# Os03g0151600 (Os03g0151600 protein) in Oryza sativa [A0A0N7KGL2]

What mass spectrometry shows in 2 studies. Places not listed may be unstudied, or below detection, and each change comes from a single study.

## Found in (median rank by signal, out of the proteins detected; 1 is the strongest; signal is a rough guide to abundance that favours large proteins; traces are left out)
shoot (Oryza sativa with Rhizoctonia solani)	no. 2000 of 4300 (1 study)
shoot	no. 2100 of 4300 (1 study)
leaf	no. 3300 of 7800 (1 study)
seed	no. 3200 of 6000 (1 study)